== Homo sapiens GLUL Glutamine synthetase (entries 1 to 239 of 959) ==

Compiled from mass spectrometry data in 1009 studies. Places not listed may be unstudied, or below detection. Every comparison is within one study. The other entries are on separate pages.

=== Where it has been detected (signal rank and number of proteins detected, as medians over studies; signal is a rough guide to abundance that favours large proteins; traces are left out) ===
* leukocytes	rank 12 of 880 (1 study)
* retina	rank 62 of 4100 (2 studies, 52 to 73)
* entorhinal cortex	rank 70 of 4800 (1 study)
* dorsolateral prefrontal cortex	rank 56 of 2800 (1 study)
* skin-derived mast cells	rank 70 of 4100 (1 study)
* occipital cortex	rank 74 of 3800 (1 study)
* perirhinal cortex	rank 89 of 4900 (1 study)
* CA1 region of hippocampus	rank 94 of 5300 (1 study)
* cerebral cortex	rank 99 of 5500 (5 studies, 81 to 160)
* sperm	rank 74 of 2600 (9 studies, middle half 62 to 180)
* parietal cortex	rank 110 of 3700 (1 study)
* frontal cortex	rank 120 of 3500 (6 studies, 45 to 170)
* Purkinje cells	rank 120 of 3400 (1 study)
* neural retina	rank 64 of 810 (1 study)
* brain	rank 160 of 4300 (6 studies, 110 to 220)
* sensorimotor cortex	rank 150 of 3200 (1 study)
* medulla oblongata	rank 170 of 2900 (1 study)
* hippocampus	rank 200 of 4100 (4 studies, 120 to 240)
* premotor cortex	rank 200 of 3700 (1 study)
* cerebral arteries	rank 67 of 430 (1 study)
* temporal cortex	rank 230 of 4800 (2 studies, 170 to 290)
* dentate gyrus	rank 240 of 4900 (1 study)
* cerebellum	rank 210 of 3700 (5 studies, 100 to 260)
* olfactory bulb	rank 190 of 3000 (2 studies, 65 to 320)
* epiretinal membrane	rank 130 of 1200 (1 study)
* prefrontal cortex	rank 160 of 1600 (3 studies, 62 to 180)
* temporal lobe	rank 240 of 3800 (1 study)
* substantia nigra	rank 230 of 3200 (4 studies, 170 to 260)
* motor cortex	rank 220 of 3000 (1 study)
* high-grade glioma	rank 250 of 3500 (2 studies, 110 to 380)
* inner limiting membrane	rank 110 of 670 (1 study)
* induced hepatocytes	rank 330 of 5900 (1 study)
* brain parenchyma	rank 110 of 570 (1 study)
* skin organoid epidermis	rank 380 of 7100 (1 study)
* middle temporal gyrus	rank 270 of 3200 (1 study)
* cerebellar cortex	rank 190 of 1500 (1 study)
* gingival crevicular fluid (Homo sapiens with microbial community)	rank 240 of 2500 (1 study)
* brainstem	rank 310 of 4000 (1 study)
* organotypic epidermis	rank 420 of 6700 (1 study)
* cervix	rank 110 of 460 (1 study)
* glioblastoma tumor	rank 300 of 3100 (1 study)
* tear fluid and conjunctival cells	rank 180 of 1100 (1 study)
* monocytes (Homo sapiens with Zika virus)	rank 300 of 2800 (1 study)
* gingival crevicular fluid	rank 170 of 880 (1 study)
* brown adipocytes	rank 320 of 3100 (1 study)
* differentiated neural progenitor cells	rank 460 of 5900 (1 study)
* uterine fluid	rank 300 of 2400 (1 study)
* tear fluid	rank 280 of 2100 (8 studies, middle half 210 to 370)
* pleura	rank 460 of 5500 (1 study)
* pheochromocytoma cells	rank 380 of 3600 (1 study)
* nasal secretions	rank 240 of 1400 (1 study)
* glioblastoma	rank 380 of 3600 (7 studies, 96 to 4100)
* nasal epithelium ALI culture (Homo sapiens with Severe acute respiratory syndrome coronavirus 2)	rank 420 of 4300 (1 study)
* MDA-MB-415 cells	rank 420 of 4000 (1 study)
* brain capillary	rank 140 of 390 (1 study)
* stratum corneum	rank 410 of 3500 (1 study)
* nasal epithelium ALI culture	rank 480 of 4300 (1 study)
* meninges	rank 390 of 2800 (2 studies, 360 to 430)
* medulloblastoma tumor	rank 680 of 8300 (1 study)
* HBEC3-KT cells	rank 520 of 4600 (1 study)
* LGG275 astrocytoma cells	rank 580 of 5300 (1 study)
* white matter	rank 410 of 2600 (5 studies, 160 to 660)
* C3A cells	rank 500 of 3400 (1 study)
* bronchial epithelial cells	rank 520 of 3700 (3 studies, 260 to 2100)
* HEK293T cells (Homo sapiens with Human immunodeficiency virus 1)	rank 240 of 800 (1 study)
* H460 cells	rank 740 of 6500 (1 study)
* RERF-LC-KJ cells	rank 530 of 3300 (1 study)
* sonicate fluid	rank 410 of 1900 (2 studies, 200 to 620)
* adipocytes	rank 610 of 3700 (2 studies, 380 to 830)
* amygdala	rank 420 of 1700 (1 study)
* carotid atherosclerotic plaque	rank 670 of 4400 (1 study)
* HepaRG cells	rank 480 of 2200 (3 studies, 380 to 770)
* ocular surface	rank 420 of 1600 (1 study)
* HEL cells	rank 780 of 5500 (1 study)
* bronchial epithelial cells (Homo sapiens with Severe acute respiratory syndrome coronavirus 2)	rank 780 of 5400 (1 study)
* anterior lens capsule	rank 800 of 5500 (1 study)
* medulloblastoma	rank 970 of 7700 (2 studies, 660 to 1300)
* decidua	rank 490 of 1900 (1 study)
* U1 cells (Homo sapiens with Human immunodeficiency virus 1)	rank 900 of 6400 (1 study)
* U937 cells	rank 830 of 5400 (6 studies, 670 to 3600)
* HEK293T cells (Homo sapiens with Human immunodeficiency virus 2)	rank 320 of 820 (1 study)
* ReN-derived astrocytes	rank 540 of 2300 (1 study)
* bronchial epithelial cells (Homo sapiens with Severe acute respiratory syndrome-related coronavirus)	rank 840 of 5400 (1 study)
* macrophages	rank 690 of 3600 (2 studies, 100 to 1300)
* cultured adipocytes	rank 910 of 6000 (1 study)
* telencephalic organoids	rank 950 of 5900 (1 study)
* hippocampal graft (Homo sapiens with Mus musculus)	rank 1100 of 7600 (1 study)
* liver	rank 860 of 4700 (19 studies, middle half 540 to 1100)
* Burkitt lymphoma tumor	rank 880 of 4900 (1 study)
* KG-1a cells	rank 990 of 6000 (1 study)
* NCI-H292 cells	rank 600 of 2000 (1 study)
* saliva	rank 380 of 800 (6 studies, 240 to 450)
* tumor interstitial fluid	rank 640 of 2200 (1 study)
* patient-derived glioblastoma cells	rank 870 of 4100 (1 study)
* retinal pigment epithelium	rank 1200 of 7100 (1 study)
* mammary epithelial and breast cancer cell lines	rank 910 of 4300 (1 study)
* visceral adipose tissue	rank 660 of 2300 (3 studies, 500 to 1300)
* monocyte-derived dendritic cells	rank 640 of 2100 (1 study)
* HFFF2 cells (Homo sapiens with Human betaherpesvirus 5)	rank 1200 of 6800 (1 study)
* UT-7 cells	rank 1100 of 5900 (1 study)
* hepatocytes	rank 850 of 3500 (7 studies, 700 to 1500)
* choroid plexus organoids	rank 1100 of 6300 (1 study)
* microglia	rank 1200 of 7200 (1 study)
* carotid artery	rank 670 of 2200 (1 study)
* upper respiratory tract swabs (Homo sapiens with Severe acute respiratory syndrome coronavirus 2)	rank 510 of 1200 (1 study)
* dental plaque (microbial community with Homo sapiens)	rank 730 of 2500 (1 study)
* Ishikawa cells	rank 1100 of 5400 (2 studies, 870 to 1300)
* monocytes	rank 810 of 3000 (3 studies, 380 to 2700)
* SK-BR-3 cells	rank 1100 of 5600 (3 studies, 880 to 1100)
* LUHMES cells	rank 1000 of 4700 (2 studies, 830 to 1200)
* oral squamous cell carcinoma tissue	rank 620 of 1700 (1 study)
* PL-21 cells	rank 1100 of 5700 (1 study)
* neural stem cells	rank 1400 of 8400 (2 studies, 1200 to 1500)
* prostate cancer organoids	rank 1300 of 7100 (1 study)
* alveolar type 2 epithelial cells	rank 780 of 2600 (1 study)
* Expi293F cells	rank 900 of 3400 (1 study)
* NB1 cells	rank 1400 of 8300 (2 studies, 1100 to 1700)
* sputum	rank 600 of 1500 (2 studies, 570 to 630)
* P12-ICHIKAWA cells	rank 900 of 3300 (1 study)
* craniopharyngioma	rank 1100 of 5300 (1 study)
* iPSC-derived microglia	rank 1100 of 4800 (4 studies, 270 to 1700)
* hESC-derived organoids	rank 1300 of 7200 (1 study)
* LOUCY cells	rank 960 of 3600 (1 study)
* Huh-7 Lunet cells	rank 830 of 2700 (1 study)
* hepatocyte spheroids	rank 900 of 3200 (3 studies, 530 to 1800)
* double-positive cells	rank 1200 of 5800 (1 study)
* bronchoalveolar lavage fluid (Homo sapiens with Severe acute respiratory syndrome coronavirus 2)	rank 440 of 720 (1 study)
* liver spheroids	rank 1300 of 5900 (1 study)
* monocyte-derived macrophages	rank 1100 of 4300 (9 studies, middle half 870 to 1100)
* OKF6/TERT1 cells	rank 1100 of 4100 (1 study)
* liver metastasis	rank 1400 of 7000 (1 study)
* HepG2 cells	rank 1400 of 7000 (16 studies, middle half 1100 to 1900)
* HEL92.1.7 cells	rank 1300 of 5800 (1 study)
* iPSC-derived retinal pigment epithelium	rank 1500 of 7600 (1 study)
* NT2-D1 cells	rank 1200 of 4800 (1 study)
* RD cells (Homo sapiens with Enterovirus A71)	rank 860 of 2600 (1 study)
* ChiPS4 cells	rank 1000 of 3900 (1 study)
* primary hepatocytes	rank 1200 of 4900 (3 studies, 1100 to 1800)
* SU-DIPGXIII cells	rank 880 of 2600 (1 study)
* stem cell-derived islets	rank 1200 of 4700 (1 study)
* OCI cells	rank 930 of 2900 (1 study)
* SW480 and SW620 cells	rank 1000 of 3700 (1 study)
* glioma stem cells	rank 1600 of 8500 (2 studies, 540 to 2700)
* HCC1937 cells	rank 1100 of 4100 (1 study)
* brain organoids (Homo sapiens with Oropouche virus)	rank 1300 of 5200 (1 study)
* bronchoalveolar lavage fluid	rank 770 of 1900 (4 studies, 260 to 1800)
* hematopoietic stem cells	rank 1000 of 3500 (1 study)
* reticulocytes	rank 610 of 1200 (1 study)
* meningioma	rank 720 of 1600 (2 studies, 280 to 1200)
* EGI-1 cells	rank 1400 of 5800 (1 study)
* Flp-In T-REx 293 cells	rank 1600 of 8300 (1 study)
* breast tumor	rank 1100 of 3700 (8 studies, middle half 920 to 1300)
* pancreatic tumor	rank 1600 of 7600 (3 studies, 1300 to 1800)
* 92-1 cells	rank 1000 of 2900 (1 study)
* neurons	rank 1400 of 5800 (1 study)
* H292 cells	rank 760 of 1700 (1 study)
* thoracic aorta	rank 1500 of 6800 (1 study)
* ALL-SIL cells	rank 1100 of 3300 (1 study)
* mesangial cells	rank 1600 of 6800 (1 study)
* MEG-01 cells	rank 1600 of 7300 (2 studies, 1500 to 1800)
* saliva (microbial community with Homo sapiens)	rank 670 of 1200 (2 studies, 380 to 960)
* head and neck squamous cell carcinoma tumor	rank 1800 of 9200 (1 study)
* soleus muscle	rank 1100 of 3600 (1 study)
* esophagus	rank 1000 of 2800 (4 studies, 640 to 1900)
* bone marrow reticulocytes	rank 810 of 1700 (1 study)
* MCF10A cells	rank 1100 of 3400 (9 studies, middle half 930 to 1500)
* skull	rank 1300 of 4200 (2 studies, 540 to 2000)
* pancreatic stellate cells	rank 1000 of 2600 (2 studies, 520 to 1500)
* RT-112 cells	rank 990 of 2600 (1 study)
* SW620 cells	rank 1600 of 6500 (3 studies, 870 to 1800)
* dental pulp stem cells	rank 1300 of 4400 (1 study)
* cerebral organoids	rank 1400 of 5400 (9 studies, middle half 1200 to 1900)
* subcutaneous adipose tissue	rank 1100 of 3100 (4 studies, 410 to 2300)
* 293T cells	rank 1500 of 5400 (2 studies, 710 to 2200)
* HEK293 Flp-In cells	rank 1800 of 8400 (1 study)
* PSN1 cells	rank 1900 of 8900 (1 study)
* urine	rank 950 of 2200 (3 studies, 240 to 1500)
* PC-3 cells	rank 1600 of 6400 (9 studies, middle half 1000 to 2100)
* MCF7-TR cells	rank 720 of 1300 (1 study)
* H441 cells	rank 1800 of 7600 (3 studies, 1200 to 2100)
* HEK293T cells	rank 1500 of 5200 (47 studies, middle half 1000 to 2100)
* patient-derived tumoroids	rank 1700 of 6600 (1 study)
* synovial membrane	rank 1700 of 7000 (1 study)
* myotubes	rank 1200 of 3500 (2 studies, 710 to 1700)
* circulating osteoprogenitor cells	rank 1100 of 2900 (1 study)
* blood	rank 960 of 2200 (2 studies, 440 to 1500)
* luminal progenitor cells	rank 1600 of 5800 (1 study)
* fibroblasts (Homo sapiens with human cytomegalovirus)	rank 1700 of 6600 (1 study)
* melanoma	rank 1800 of 7300 (3 studies, 890 to 1900)
* LS180 cells	rank 2200 of 11000 (1 study)
* SK-N-BE(2) cells	rank 1600 of 5700 (2 studies, 1200 to 1900)
* SaOS-2 cells	rank 1700 of 7000 (1 study)
* KG-1 cells	rank 1600 of 6000 (1 study)
* trophectoderm-like cells	rank 1900 of 8600 (1 study)
* IMR-32 cells	rank 1200 of 3200 (1 study)
* PC-3 and PC-3M cells	rank 1100 of 2600 (1 study)
* T-REx-293 cells	rank 2000 of 8900 (1 study)
* QBI-293 cells	rank 1800 of 7000 (1 study)
* K562 cells	rank 1700 of 6000 (20 studies, middle half 1300 to 1800)
* THP-1 macrophages	rank 1500 of 4900 (7 studies, 710 to 2600)
* hepatic progenitor cells	rank 1200 of 3400 (1 study)
* GSC456 glioblastoma stem cells	rank 1800 of 7000 (1 study)
* QH cells	rank 1300 of 3500 (1 study)
* Huh7 cells	rank 1800 of 7500 (8 studies, middle half 1200 to 4000)
* cervical squamous cell carcinoma cells	rank 1700 of 6300 (1 study)
* MOLT-16 cells	rank 1200 of 3400 (1 study)
* EOL-1 cells	rank 1600 of 5900 (1 study)
* lymph node	rank 970 of 2000 (1 study)
* BT-20 cells	rank 1700 of 6000 (2 studies, 1400 to 1900)
* lung tumor	rank 1600 of 5700 (4 studies, 1500 to 2400)
* neural progenitor cells	rank 1800 of 6500 (4 studies, 770 to 2700)
* mural thrombus	rank 910 of 1700 (1 study)
* CD4+ CAR-T cells	rank 1600 of 5100 (1 study)
* MCF7 and T47D cells	rank 1900 of 7400 (1 study)
* D283 Med cells	rank 2200 of 9600 (1 study)
* THP-1 cells (Homo sapiens with Mycobacterium marinum)	rank 1200 of 3100 (1 study)
* HEK293 cells	rank 1800 of 6100 (43 studies, middle half 1200 to 2500)
* metastatic pancreatic ductal adenocarcinoma tumor	rank 1900 of 7000 (1 study)
* RD cells	rank 2000 of 7700 (2 studies, 1900 to 2100)
* iPSC-derived neuronal cells	rank 2000 of 7600 (1 study)
* pancreatic neuroendocrine neoplasm	rank 1900 of 7000 (1 study)
* amniotic fluid cells	rank 960 of 1800 (3 studies, 280 to 1100)
* lung	rank 1700 of 5800 (5 studies, 960 to 2700)
* iPS cells	rank 1900 of 7100 (2 studies, 1800 to 2100)
* KURAMOCHI cells	rank 1600 of 5100 (1 study)
* Jurkat cells	rank 1700 of 5600 (19 studies, middle half 1100 to 2500)
* CD8+ CAR-T cells	rank 1900 of 6400 (1 study)
* hepatocyte-like cells	rank 1300 of 3300 (1 study)
* thyroid	rank 1000 of 1900 (1 study)
* ovarian tumor	rank 2000 of 7300 (3 studies, 1500 to 2400)
* RS4;11 cells	rank 1800 of 5800 (1 study)
* SW480 cells	rank 1900 of 6500 (7 studies, 1200 to 3200)
* endometrium	rank 1500 of 4000 (1 study)
* colon organoids	rank 1800 of 5400 (2 studies, 1400 to 2200)
* AGS cells	rank 1700 of 5300 (3 studies, 1600 to 4900)
* pelvis	rank 1800 of 5400 (1 study)
* testis	rank 1500 of 3900 (2 studies, 640 to 2400)
* tumor	rank 1900 of 6200 (1 study)
* leukemic stem/progenitor cells	rank 2100 of 7800 (1 study)